RNase-resistant binding of Saccharomyces cerevisiae tlc1 extract proteins to a telomeric versus a control DNA bait

Soluble extracts from telomerase-negative (tlc1) budding yeast near senescence were incubated with bead-bound telomere-repeat or control DNA concatemers. RNase A, which degrades single-stranded RNA, and RNase H, which degrades the RNA strand of RNA–DNA hybrids, were added during binding. This is meant to remove proteins that reach the bait only through RNA, such as the telomeric transcript TERRA. Bound proteins were compared by label-free mass spectrometry.

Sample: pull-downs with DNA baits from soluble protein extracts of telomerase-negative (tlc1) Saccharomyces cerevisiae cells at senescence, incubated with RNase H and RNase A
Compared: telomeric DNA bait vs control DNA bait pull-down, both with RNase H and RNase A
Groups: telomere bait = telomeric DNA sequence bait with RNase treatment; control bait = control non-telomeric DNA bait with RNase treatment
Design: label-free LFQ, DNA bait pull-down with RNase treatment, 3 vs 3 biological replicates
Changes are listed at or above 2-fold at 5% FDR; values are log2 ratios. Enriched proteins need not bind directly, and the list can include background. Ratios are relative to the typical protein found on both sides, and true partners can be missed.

Of 679 proteins compared, 8 were enriched.

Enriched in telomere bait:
RAP1 [P11938]  +6.2, 3/3 agree
TRI1 [Q05024]  +3.7, 3/3 agree
ABF2 [Q02486]  +2.6, 3/3 agree
HMO1 [Q03973]  +2.1, 3/3 agree
DBP10 [Q12389]  +1.6, 3/3 agree
YRA1 [Q12159]  +1.4, 3/3 agree
NOP53 [Q12080]  +1.2, 3/3 agree
RPL8A [P17076]  +1.1, 3/3 agree

Few proteins pass the enrichment test when RNA is digested, and Rap1 dominates them. The other hits include DNA-binding proteins such as Hmo1 and Abf2, as well as RNA-binding and ribosome-related factors such as Dbp10, Yra1 and Nop53.